## Targeted polar metabolites in surface-seawater particulate matter from the subtropical North Pacific

Particulate matter, mostly microbial cells, was filtered onto 0.22 µm membranes from 8 m seawater at a subtropical North Pacific station at the start of an incubation experiment, before any additions. Extracts were measured for a targeted panel of amino acids, nucleobases and nucleosides by HILIC LC-MS in positive mode. The experiment as a whole traced how natural bacterial communities degrade homarine, a phytoplankton-derived N-methylpicolinic acid.

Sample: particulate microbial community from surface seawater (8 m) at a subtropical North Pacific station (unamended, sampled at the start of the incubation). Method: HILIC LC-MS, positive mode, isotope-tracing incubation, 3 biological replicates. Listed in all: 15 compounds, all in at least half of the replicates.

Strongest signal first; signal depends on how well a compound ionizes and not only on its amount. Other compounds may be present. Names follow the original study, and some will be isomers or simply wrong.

rank	compound
1	Glutamic acid
2	Adenine
3	Adenosine
4	Cytosine
5	Proline
6	Arginine
7	Deoxyadenosine
8	Citrulline
9	Serine
10	Tyrosine
11	Asparagine
12	Tryptophan
13	AMP
14	Lysine
15	Guanosine

The strongest signals come from glutamic acid, adenine and adenosine, with cytosine next. Because ionization efficiency differs among compounds, the order reflects instrument response and is not a direct measure of relative concentration.